== LOC100792563, CN hydrolase domain-containing protein, Glycine max ==

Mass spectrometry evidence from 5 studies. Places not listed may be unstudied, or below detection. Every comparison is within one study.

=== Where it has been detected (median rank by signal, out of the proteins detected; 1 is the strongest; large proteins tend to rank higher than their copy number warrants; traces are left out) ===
seed — #720 of 3500 (1 study)
root — #1100 of 5500 (1 study)
alternative protein food — #1100 of 4300 (1 study)
tofu — #820 of 1300 (1 study)
leaf — #2900 of 7200 (1 study)